# LOC100779713 Nicalin in Glycine max

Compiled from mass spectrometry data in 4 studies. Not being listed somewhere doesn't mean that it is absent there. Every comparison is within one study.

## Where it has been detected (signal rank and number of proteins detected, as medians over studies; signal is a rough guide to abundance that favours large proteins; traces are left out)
• root: #960 of 5500 (1 study)
• radicle: #920 of 3100 (1 study)
• alternative protein food: #1200 of 4300 (1 study)
• leaf: #4500 of 7200 (1 study)